## TRM82 (tRNA (guanine-N(7)-)-methyltransferase non-catalytic subunit TRM82) in Saccharomyces cerevisiae

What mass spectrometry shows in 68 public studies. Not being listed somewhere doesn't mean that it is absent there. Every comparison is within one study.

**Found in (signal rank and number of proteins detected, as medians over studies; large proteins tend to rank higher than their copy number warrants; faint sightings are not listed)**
cultured cells	no. 1200 of 3300 (66 studies, middle half 810 to 1400)
meiotic cells	no. 1800 of 2600 (1 study)

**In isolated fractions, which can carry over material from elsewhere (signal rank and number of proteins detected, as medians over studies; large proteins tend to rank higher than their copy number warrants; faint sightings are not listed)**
cultured cells, soluble fraction	no. 440 of 2700 (2 studies, 320 to 560)
cultured cells, cytosol	no. 490 of 2600 (1 study)
cultured cells, chromatin	no. 870 of 4000 (1 study)

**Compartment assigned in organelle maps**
nucleus	yeast cells

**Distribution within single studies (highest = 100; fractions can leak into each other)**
fractions of cultured cells: whole 100, crude membranes 24, carbonate-washed membranes 10, ER membranes, Rtn1 immunoisolation 1
fractions of cultured cells: cytosol 100, 3,000 g pellet 25, 1,000 g pellet 24, 24,000 g pellet 21, down to 78,000 g pellet 4

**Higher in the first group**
Saccharomyces cerevisiae cells; Hsf1 depletion with Msn2/Msn4 deletion vs wild type, at 37 °C for 60 min: 2.1× (n=3)
Saccharomyces cerevisiae cells; 2 h recovery vs YPE growth, wild type: 1.8× (n=3)
Saccharomyces cerevisiae BY4741 yeast cells; spe1 deletion vs wild type, both under 6 h nitrogen starvation: 1.7× (n=4)
clarified lysate of Saccharomyces cerevisiae BY4742 cells from log-phase culture; desiccated and rehydrated soluble fraction vs total lysate: 1.5× (n=3)

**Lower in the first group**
wild-type Saccharomyces cerevisiae cells grown in SCD medium; tunicamycin (4 h) vs untreated: 2.3× (n=4)
wild-type Saccharomyces cerevisiae cells grown in SCD medium; tunicamycin (4 h) vs untreated, in rpn4 deletion cells: 1.7× (n=4)
Saccharomyces cerevisiae cells grown in synthetic complete glucose medium; ups1Δ vs wild type: 1.6× (n=4)
whole-cell homogenate of Saccharomyces cerevisiae (strain SSY122) cells grown in SCD medium; 2 ug/ml tunicamycin (3 h) vs untreated: 1.6× (n=3)
Saccharomyces cerevisiae cells; ethanol vs glucose as carbon source, wild type: 1.8× (n=4)
whole cells of Saccharomyces cerevisiae strain BY4741; oleate vs glucose as carbon source: 1.6× (n=4)